## EOG090X0665 (Eukaryotic translation initiation factor 3 subunit L), Daphnia magna [A0A4Y7MI71]

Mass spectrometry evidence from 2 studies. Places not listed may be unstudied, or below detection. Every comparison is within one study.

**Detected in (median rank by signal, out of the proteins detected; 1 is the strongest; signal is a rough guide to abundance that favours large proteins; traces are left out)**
• whole organism; #450 of 2300 (1 study)
• gut; #1100 of 5000 (1 study)
• whole body; #1200 of 4400 (1 study)